Title: Phosphoinositide 3-kinase regulatory subunit 6 (Pik3r6), Mus musculus

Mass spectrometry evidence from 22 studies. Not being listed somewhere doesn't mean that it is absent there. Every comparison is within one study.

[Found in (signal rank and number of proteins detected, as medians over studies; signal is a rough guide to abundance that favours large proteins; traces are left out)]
* splenic red pulp macrophages	#940 of 6400 (1 study)
* fetal liver HSPCs	#1200 of 3800 (1 study)
* mast cells	#2100 of 6600 (1 study)
* spinal cord macrophages	#2400 of 8400 (1 study)
* bone marrow monocytes	#2400 of 4100 (1 study)
* bone marrow-derived macrophages	#3400 of 8000 (2 studies, 3400 to 3500)
* lung neutrophils	#2400 of 3800 (1 study)
* CD8+ T cells	#3600 of 7700 (1 study)
* blood myeloid cells	#3200 of 6000 (1 study)
* bone marrow neutrophils	#2800 of 4200 (1 study)
* bone marrow inflammatory monocytes	#3500 of 6700 (1 study)
* alveolar macrophages	#2800 of 4000 (1 study)
* microglia	#3700 of 7200 (4 studies, 2600 to 5200)
* MutuDC cells	#3900 of 6400 (1 study)
* peritoneal macrophages	#4100 of 6800 (1 study)
* AML cells	#3800 of 5600 (1 study)
* RAW264.7 cells	#4300 of 6200 (1 study)
* blood progenitor cells	#5500 of 8300 (1 study)
* IMG microglial cells	#5700 of 8100 (1 study)

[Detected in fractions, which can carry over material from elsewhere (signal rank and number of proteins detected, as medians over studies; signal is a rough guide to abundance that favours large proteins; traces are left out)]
* bone marrow, cytoplasm	#2100 of 7300 (1 study)

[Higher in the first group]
* membrane fraction of bone marrow cells from INR leukemic mice co-cultured with bone marrow endothelial cells | Compound 27 Elovl1 inhibitor (7 days) vs vehicle | 1.7× (n=3)

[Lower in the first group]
* CD11b-positive microglia isolated from cerebrum of mice | APP NL-G-F knock-in vs wild type, 12 months old | 1.7× (n=3)